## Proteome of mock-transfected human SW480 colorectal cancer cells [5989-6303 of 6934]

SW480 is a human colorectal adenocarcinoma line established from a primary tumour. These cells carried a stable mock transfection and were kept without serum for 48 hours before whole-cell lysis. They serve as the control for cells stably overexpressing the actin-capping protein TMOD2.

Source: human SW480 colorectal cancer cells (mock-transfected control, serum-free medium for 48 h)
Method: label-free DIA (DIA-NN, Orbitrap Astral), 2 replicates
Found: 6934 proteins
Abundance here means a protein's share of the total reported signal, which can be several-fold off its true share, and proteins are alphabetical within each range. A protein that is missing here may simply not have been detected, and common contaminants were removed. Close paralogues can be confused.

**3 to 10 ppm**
A1BG; AADAT; ABCB1; ABHD4; ABHD5; ABTB3; ACSL5; ADGB; AGAP1; ALAD; ALDH3A1; ALG11; ANKRD13A; ANKRD27; ANKRD39; APBB2.
APOE; ARB2A; ARID3A; ARMC5; ARMC9; ASTE1; ATF7; ATXN1L; AXL; B3GNT3; B4GAT1; BANP; BCL2L13; BICD1; BORCS6; C1orf174.
C2CD2L; CA13; CALB2; CALCOCO1; CBR4; CCDC88A; CCP110; CDC42BPG; CDR2L; CDX1; CEMIP; CEP350; CHCHD1; CHD3; CHP1; CHPF.
CIBAR1; CKAP2L; CLDN7; CNOT4; COQ8B; CPLX1; CPNE7; CSPP1; CTDNEP1; CYB5A; DAAM1; DDAH2; DDX60; DECR2; DENND4A; DGCR8.
DGKA; DGKH; DGKZ; DGUOK; DHRS13; DHX32; DMXL2; DNAJC21; DPP8; DROSHA; DTX2; DYNC2I2; EDRF1; EFCAB14; EFCAB3; EIF2AK3.
EIF4E2; ENGASE; ENTPD6; EPS8L1; ERBB3; ERCC6; ERCC8; EVI5; FADS2; FAM234A; FAM234B; FAM76B; FAM98C; FBXL15; FBXO11; FBXO21.
FCHSD2; FHIP1B; FHIP2B; FIG4; FMN1; FN1; FNIP1; FOLR1; FPGT; GADD45GIP1; GALNT12; GCH1; GFOD2; GGNBP2; GINS1; GNA12.
GNB5; GNPTAB; GRHL2; HELZ; HGFAC; HID1; HKDC1; HMG20A; HMOX1; HOMER1; IFT22; IKBKB; INPP4A; ITFG1; ITGA1; ITPRIP.
JMJD1C; JMJD4; JPH1; JUND; KANSL1; KAT6A; KDM1B; KIF7; KLF3; KLHDC2; KLHL42; KLHL7; KRT7; LAGE3; LAMA5; LIMD1.
LIN9; LPCAT4; LRR1; LRRC20; MAN1A1; MAP3K1; MARVELD2; MAST3; MAU2; MAZ; MBIP; MED15; MEF2D; METTL21A; MEX3A; MIB2.
MKNK1; MLLT6; MPP7; MRPS11; MSANTD2; MSL3; MTF2; MTHFR; MTMR12; MUTYH; MYO15B; NABP1; NAT9; NDEL1; NEK4; NET1.
NFIB; NFX1; NGRN; NKTR; NME4; NSD2; NSD3; NSUN6; NUDT15; OAS1; OGDHL; OTUD7B; P2RX4; PAFAH2; PAM; PARD3.
PDCD7; PDE2A; PDK2; PHACTR2; PHPT1; PI4K2B; PIAS2; PIEZO1; PIK3R2; PIKFYVE; PIP4P2; PITPNC1; PLA2G15; PLCG2; PLEKHG3; PLEKHO2.
PLGRKT; PLPP3; PNPLA2; POMGNT1; PPP1R13B; PPP2R2D; PPP3CC; PRKAG2; PROSER1; PRR14; PSMC3IP; PTEN; PTGR3; PTPN3; PYROXD1; RALGAPA1.
RASSF8; RBBP8; RBM24/RBM38; REL; RERE; RHPN2; RIGI; RNASET2; RNF216; RNF41; RPF1; RPGR; RREB1; RUFY2; RUNDC1; SATB1.
SATB2; SDC1; SENP6; SERAC1; SFMBT1; SIL1; SIRPA; SLC23A2; SLC25A46; SLC2A6; SLC30A6; SLC38A3; SLC38A7; SLC38A9; SLC41A3; SMCR8.
SMPDL3B; SNX29; SPINDOC; SPTY2D1; SREBF1; STAMBPL1; STARD10; STAU2; STIM2; STK3; STXBP5; SYN1; SYT1; TAF8; TAF9B; TANK.
TBC1D2; TBC1D8B; TEAD1; TEKT5; THBS1; TIMM17B; TIMP2; TK2; TMEM102; TMEM161A; TMEM259; TMEM263; TMEM68; TMOD2; TOMM40L; TOR4A.
TTC7A; TTPA; TUBB4A; TUBGCP5; TUBGCP6; TXNRD3; UBQLN1; ULK3; UNC13D; UPRT; VANGL1; VGLL4; VPS13D; WDR35; WDR47; WDTC1.
WWOX; ZBED1; ZC3HAV1L; ZDHHC9; ZHX1; ZKSCAN1; ZNF317; ZNF644; ZNF770; ZNF8; ZNF93.